## Brain amino acids in in-hive honeybee workers aged 7–10 days versus newly emerged workers (Apis mellifera)

Brains of in-hive worker honeybees aged 7 to 10 days, which have a fully developed gut microbiota and typically do nursing and other tasks inside the hive, were compared with brains of workers sampled on the day of emergence. Free amino acids were measured by targeted LC-MS/MS.

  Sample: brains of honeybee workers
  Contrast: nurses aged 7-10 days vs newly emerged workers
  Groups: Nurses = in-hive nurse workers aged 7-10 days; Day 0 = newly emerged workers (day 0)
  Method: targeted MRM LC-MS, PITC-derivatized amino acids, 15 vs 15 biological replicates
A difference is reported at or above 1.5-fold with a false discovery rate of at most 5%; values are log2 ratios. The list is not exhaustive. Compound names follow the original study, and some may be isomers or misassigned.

Of 21 compounds compared, 2 were higher and 9 lower in “Nurses” than in “Day 0”.

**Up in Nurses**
  Proline — +1.3, 15/15 agree, q=2e-06
  Histidine — +1.1, 15/15 agree, q=4e-06

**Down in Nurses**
  Tryptophan — -3.2, 15/15 agree, q=3e-19
  Tyrosine — -2.5, 15/15 agree, q=1e-15
  Phenylalanine — -2.5, 15/15 agree, q=2e-15
  Lysine — -1.3, 15/15 agree, q=9e-07
  Leucine — -1.1, 15/15 agree, q=4e-06
  Methionine — -1.0, 14/15 agree, q=0.0003
  Asparagine — -0.9, 15/15 agree, q=5e-05
  Valine — -0.8, 12/15 agree, q=0.009
  Isoleucine — -0.7, 15/15 agree, q=0.002

Tryptophan is about ninefold lower than at emergence, and tyrosine and phenylalanine nearly sixfold lower. Branched-chain amino acids, methionine, lysine and asparagine also fall, while proline and histidine rise. Age and collection date are inseparable here.